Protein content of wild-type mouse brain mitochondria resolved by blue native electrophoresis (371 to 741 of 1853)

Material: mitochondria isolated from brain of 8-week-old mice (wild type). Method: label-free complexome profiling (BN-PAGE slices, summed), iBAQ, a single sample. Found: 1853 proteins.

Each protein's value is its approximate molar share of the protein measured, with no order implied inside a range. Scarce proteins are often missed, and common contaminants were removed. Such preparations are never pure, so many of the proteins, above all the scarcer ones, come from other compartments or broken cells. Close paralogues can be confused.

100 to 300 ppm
symbol,usual_location
Abcb8,mitochondrion
Abhd10,mitochondrion
Acadvl,mitochondrion
Actr2,cytoplasm and cytoskeleton
Afg3l2,mitochondrion
Ak4,mitochondrion
Alb,secreted
Aldh6a1,mitochondrion
Ap2a1,cell membrane and membrane
Ap2b1,cell membrane and membrane
Ap2s1,cell membrane and membrane
Arhgdia,cytoplasm
Arpc1a,cytoplasm and cytoskeleton
Atad1,mitochondrion and peroxisome
Atad3a,mitochondrion
Atp5pf,mitochondrion
Atp6v1c1,cytoplasmic vesicle and secretory vesicle
Bpnt1,
Calb2,synapse and cell projection
Cbr1,cytoplasm
Coa3,mitochondrion
Csrp1,nucleus
Ctsd,lysosome and melanosome
Dbi,endoplasmic reticulum and Golgi
Eef2,cytoplasm and nucleus
Fam210b,mitochondrion
Gk,mitochondrion and nucleus
Gnai1,nucleus and cytoplasm
Gpr37l1,cell membrane and cell projection
Gpx4,mitochondrion and cytoplasm
Hdhd3,
Hsp90b1,endoplasmic reticulum and sarcoplasmic reticulum lumen
L2hgdh,mitochondrion
Lactb,mitochondrion
Me2,mitochondrion
Mfn2,mitochondrion
Micos10,mitochondrion
Micu1,mitochondrion
Micu3,mitochondrion
Mif,secreted and cytoplasm
Mtfp1,mitochondrion
Naxd,mitochondrion
Nceh1,cell membrane and microsome
Nt5m,mitochondrion
Ppa2,mitochondrion
Ppp2r1a,cytoplasm and nucleus
Prdx6,cytoplasm and lysosome
Qdpr,
Rac1/Rac3/Rac2,cell membrane and melanosome
Rmdn3,mitochondrion and cytoplasm
Rpl18,cytoplasm and cytosol
Rpn2,endoplasmic reticulum
Slc17a7,cytoplasmic vesicle and secretory vesicle
Slc25a23,mitochondrion
Slc25a25,mitochondrion
Slc25a40,mitochondrion
Slc25a42,mitochondrion
Slc32a1,cytoplasmic vesicle membrane and presynapse
Ssbp1,mitochondrion
Timm29,mitochondrion
Timm44,mitochondrion
Timm9,mitochondrion
Uba52/Rps27a/Ubb/…,cytoplasm and nucleus
Vsnl1,

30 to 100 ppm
gene_name,usual_location
2310061I04Rik,
Abhd11,mitochondrion
Acads,mitochondrion
Acot11,mitochondrion and cytoplasm
Acot2/Acot1,mitochondrion
Acsf2,mitochondrion
Acsl1,mitochondrion and peroxisome
Actr1a,cytoplasm and cytoskeleton
Adck1,mitochondrion
Ahcy,cytoplasm and melanosome
Ahcyl2,cytoplasm and microsome
Akr1b10,
Alcam,cell membrane and cell projection
Aldh18a1,mitochondrion
Aldh3a2,membrane and microsome membrane
Anxa5,
Ap2a2,cell membrane and membrane
Ap2m1,cell membrane and membrane
Arfgap1,cytoplasm and Golgi
Armc10,endoplasmic reticulum and mitochondrion
Arpc5l,cytoplasm and cytoskeleton
Asah1,lysosome and secreted
Atl1,endoplasmic reticulum and Golgi
Atp2b3,
Atp2b4,membrane and cell projection
Atp6v1d,membrane and cytoplasmic vesicle
Atp6v1h,cytoplasmic vesicle and clathrin-coated vesicle membrane
Atp8a1,cytoplasmic vesicle and secretory vesicle
Auh,mitochondrion
Bcat1,cytoplasm
Bphl,mitochondrion
Bsg,cell membrane and photoreceptor inner segment
Cadm2,cell membrane and synapse
Cadm4,membrane
Cadps,synapse and cytoplasmic vesicle
Calb1,
Camkv,cell membrane and cytoplasmic vesicle membrane
Cand1,cytoplasm and nucleus
Canx,endoplasmic reticulum and mitochondrion
Cap1,cell membrane
Capza2,
Ccdc51,mitochondrion
Chchd6,mitochondrion
Clpp,mitochondrion
Cmpk1,nucleus and cytoplasm
Cmpk2,mitochondrion
Cmtm5,membrane
Coasy,cytoplasm and mitochondrion
Coq9,mitochondrion
Coro1c,cell membrane and cell projection
Cotl1,cytoplasm and cytoskeleton
Crmp1,cytoplasm and cytoskeleton
Crym,cytoplasm
Ctsb,lysosome and melanosome
Dad1,endoplasmic reticulum
Dbt,mitochondrion
Dcakd,
Ddah1,
Ddost,endoplasmic reticulum
Ddt,cytoplasm
Decr1,mitochondrion
Dguok,mitochondrion and cytoplasm
Dhodh,mitochondrion
Diras2,cell membrane
Dmac2l,mitochondrion
Dnm1l,cytoplasm and cytosol
Dpp6,cell membrane
Dpysl3,cytoplasm and cell projection
Dynll2/Dynll1,cytoplasm and cytoskeleton
Eci2,mitochondrion and peroxisome
Eef1a1,cytoplasm and nucleus
Efhd2,membrane raft
Epdr1,lysosome and secreted
Ethe1,cytoplasm and nucleus
Faah,endoplasmic reticulum and Golgi
Fabp5,cytoplasm and nucleus
Fahd1,mitochondrion and cytoplasm
Fam210a,membrane and mitochondrion
Fech,mitochondrion
Fkbp1a,cytoplasm and cytosol
Fscn1,cytoplasm and cytosol
Fundc2,mitochondrion and nucleus
Gabrb3,postsynaptic cell membrane and cell membrane
Ganab,endoplasmic reticulum and Golgi
Gcat,mitochondrion and nucleus
Gcdh,mitochondrion
Gda,
Gdi2,cytoplasm and membrane
Gdpd1,cytoplasm and membrane
Gfm1,mitochondrion
Glo1,
Glod4,mitochondrion
Glrx5,mitochondrion
Gna11,cell membrane and cytoplasm
Gnai2,cytoplasm and cytoskeleton
Gnb4,
Gng2,cell membrane
Gpi,cytoplasm and secreted
Gria2,cell membrane and postsynaptic cell membrane
Gstm5,cytoplasm
Gstp1/Gstp2,cytoplasm and mitochondrion
Hccs,mitochondrion and membrane
Hint1,cytoplasm and nucleus
Hint3,cytoplasm and nucleus
Hmgcl,mitochondrion and peroxisome
Hnrnpd/Hnrnpdl,nucleus and cytoplasm
Hpca,cytoplasm and cytosol
Hras,cell membrane and Golgi
Hspa12a,cytoplasm and nucleus
Hspa4,cytoplasm
Hspa5,endoplasmic reticulum and melanosome
Htra2,mitochondrion
Hyou1,endoplasmic reticulum
Iba57,mitochondrion
Igsf8,cell membrane
Inpp1,
Isca1,mitochondrion
Itpr1,endoplasmic reticulum and cytoplasmic vesicle
Lap3,cytoplasm
Lypla1,cytoplasm and cell membrane
Lyplal1,cytoplasm and cytosol
Lyrm4,mitochondrion and nucleus
Macrod1,nucleus
Mapt,cytoplasm and cytosol
Marchf5,mitochondrion and endoplasmic reticulum
Marcks,cell membrane and cytoplasm
Mccc2,mitochondrion
Mecr,mitochondrion
Mgll,cytoplasm and cytosol
Mmut,mitochondrion and cytoplasm
Mrpl12,mitochondrion
Mrs2,mitochondrion
mt-Nd2,mitochondrion
Mtch1,mitochondrion
Mtx1,mitochondrion
Mtx3,
Myadm,membrane
Nadk2,mitochondrion
Napa,cell membrane
Napg,membrane and Golgi
Ncam1,cell membrane
Ncdn,cytoplasm and cytosol
Ndrg3,
Ndufaf4,mitochondrion and membrane
Ndufaf5,mitochondrion
Ndufb11,mitochondrion
Nfs1,mitochondrion
Nfu1,mitochondrion and cytoplasm
Nif3l1,cytoplasm and nucleus
Nit1,mitochondrion and cytoplasm
Nit2,cytoplasm
Nln,mitochondrion and cytoplasm
Npepps,cytoplasm and cytosol
Ntm,cell membrane
Ociad1,endosome
Opcml,
Otub1,cytoplasm
P4hb,endoplasmic reticulum and melanosome
Pafah1b1,cytoplasm and cytoskeleton
Pafah1b2,cytoplasm
Pck2,mitochondrion
Pcyox1l,secreted
Pde10a,cytoplasm and cytosol
Pdhx,mitochondrion
Pdia6,endoplasmic reticulum and cell membrane
Pdk1,mitochondrion
Pdk2,mitochondrion
Pdk3,mitochondrion
Pdpr,mitochondrion
Pdxk,cytoplasm and cytosol
Pdxp,cytoplasm and cytosol
Pea15,cytoplasm
Pfkm,cytoplasm and cell projection
Pfn2,cytoplasm and cytoskeleton
Pgd,cytoplasm
Pgrmc1,microsome membrane and endoplasmic reticulum
Pgs1,mitochondrion
Phgdh,
Pitpna,cytoplasm and nucleus
Pitrm1,mitochondrion
Plpp3,cell membrane and basolateral cell membrane
Pmpca,mitochondrion
Poldip2,mitochondrion and nucleus
Ppp2r2a,
Ppp2r5e,cytoplasm
Pptc7,mitochondrion
Prdx1,cytoplasm
Prkacb,cytoplasm and cell membrane
Prodh,mitochondrion
Psmb2,cytoplasm and nucleus
Psmb3,cytoplasm and nucleus
Ptgr3,peroxisome
Ptrh2,mitochondrion
Pvalb,
Pygb,
Rab14,recycling endosome and early endosome membrane
Rab18,endoplasmic reticulum and Golgi
Rab1b,cytoplasm and membrane
Rab5a,cell membrane and early endosome membrane
Rab8a,cell membrane and Golgi
Rala/Ralb,cell membrane and cleavage furrow
Ran,nucleus and cytoplasm
Rap2b,recycling endosome membrane
Rars2,mitochondrion
Reep5,
Relch,recycling endosome and Golgi
Rexo2,mitochondrion and cytoplasm
Rhoa/Rhoc,cell membrane and cytoplasm
Rhob,late endosome membrane and cell membrane
Rpl22,cytoplasm
Rpl35,cytoplasm
Rps7,cytoplasm and cytoskeleton
Rtn3,endoplasmic reticulum and Golgi
S2bpcox16,
Sdhd,mitochondrion
Septin5,cytoplasm and cytoskeleton
Septin8,cytoplasm and cytoskeleton
Sh3gl2,cytoplasm and membrane
Shmt2,mitochondrion and cytoplasm
Sirpa,membrane
Sirt2,nucleus and cytoplasm
Slc1a4,membrane and melanosome
Slc1a6,cell membrane
Slc25a1,mitochondrion
Slc25a44,mitochondrion
Slc25a46,mitochondrion
Slc25a51,mitochondrion
Slc30a9,mitochondrion and nucleus
Slc35a4,
Slc38a3,cell membrane and basolateral cell membrane
Slc4a10,basolateral cell membrane and apical cell membrane
Slc4a7,
Slc6a17,cytoplasmic vesicle and secretory vesicle
Slc6a9,cell membrane
Slc8a1,cell membrane
Slc8a2,cell membrane and basolateral cell membrane
Smarcd1,nucleus
Smdt1,mitochondrion
Spryd4,
St13,cytoplasm
Stx1a,cytoplasmic vesicle and secretory vesicle
Surf4,endoplasmic reticulum and Golgi
Sv2a,presynapse and cytoplasmic vesicle
Syngr3,cytoplasmic vesicle and secretory vesicle
Synj1,cytoplasm and perinuclear region
Tagln3,
Tdrkh,cytoplasm and mitochondrion
Thnsl1,
Thy1,cell membrane
Tmed10,endoplasmic reticulum and Golgi
Tmem160,mitochondrion
Tmx4,nucleus and endoplasmic reticulum
Tomm40l,mitochondrion
Tsfm,mitochondrion
Tspan7,membrane
Tst,mitochondrion
Txn,nucleus and cytoplasm
Txnrd2,mitochondrion
Uba1,cytoplasm and mitochondrion
Ube2l3,nucleus and cytoplasm
Ube2v2/Ube2v1,
Uchl1,cytoplasm and endoplasmic reticulum
Ugp2,cytoplasm
Uqcc2,mitochondrion
Usp5,cytoplasm and stress granule
Vamp1,cytoplasmic vesicle and secretory vesicle
Vat1,cytoplasm and mitochondrion
Vkorc1l1,endoplasmic reticulum
Vps35,cytoplasm and membrane
Wdr1,cytoplasm and cytoskeleton

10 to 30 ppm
gene,usual_location
Abhd12,endoplasmic reticulum and mitochondrion
Akap7,lateral cell membrane
Aldh4a1,mitochondrion
Ap1b1,cytoplasmic vesicle and clathrin-coated vesicle membrane
Apool,mitochondrion
Arl6ip5,endoplasmic reticulum and cell membrane
Arl8a,late endosome membrane and lysosome
Cd9,cell membrane and membrane
Ckm,cytoplasm
Clybl,mitochondrion
Cpt1a,mitochondrion
Cpt2,mitochondrion
Dpp7,lysosome and cytoplasmic vesicle
Dstn,
Dync1h1,cytoplasm and cytoskeleton
Eif5a/Eif5a2,cytoplasm and nucleus
Gpd1l,cytoplasm
Gripap1,early endosome membrane and recycling endosome membrane
Hpcal4,
Isca2,mitochondrion
Iscu,mitochondrion
Map2k1,cytoplasm and cytoskeleton
Nlgn2,cell membrane and postsynaptic cell membrane
Oxsm,mitochondrion
Pfn1,cytoplasm and cytoskeleton
Pld3,endoplasmic reticulum and lysosome
Plpbp,
Pmpcb,mitochondrion
Rab24,cytoplasm and cytosol
Rap1gds1,cytoplasm and cytosol
Slc25a19,mitochondrion
Stmn1/Stmn2,cytoplasm and cytoskeleton
Timm13,mitochondrion
Tmem177,mitochondrion
Tppp3,cytoplasm and cytoskeleton
Tprg1l,cytoplasmic vesicle and secretory vesicle
Vat1l,